== 3-Methyleneoxindole ==

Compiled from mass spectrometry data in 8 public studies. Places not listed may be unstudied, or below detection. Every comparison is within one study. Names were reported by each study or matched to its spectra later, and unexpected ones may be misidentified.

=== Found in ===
  blood plasma (Homo sapiens) | 2 studies
  A375 cells (Homo sapiens) | 1 study
  BT-549 cells (Homo sapiens) | 1 study
  blood (Homo sapiens) | 1 study
  platelets (Homo sapiens) | 1 study
  red blood cells (Homo sapiens) | 1 study
  liver (Rattus norvegicus) | 1 study

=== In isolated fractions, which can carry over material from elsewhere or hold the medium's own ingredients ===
  BT-549 cells, culture medium (Homo sapiens) | 1 study
  MDA-MB-231 cells, culture medium (Homo sapiens) | 1 study

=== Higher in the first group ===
  ranolazine vs no ranolazine in vemurafenib-resistant cells, in human A375 melanoma cells: 1.5x (n=4)
  10 µM AT-0174 vs DMSO vehicle, in human BT549 breast cancer cells grown in suspension (poly-HEMA-coated plates): 1.7x (n=3)
  42 days of cold storage vs 1 day, in leukodepleted packed red blood cells from healthy adult donors in ACD-A/AS-3 additive solution, cold-stored: 1.8x (n=6)
  7 days of cold storage vs 1 day, in leukodepleted packed red blood cells from healthy adult donors in ACD-A/AS-3 additive solution, cold-stored: 1.6x (n=6)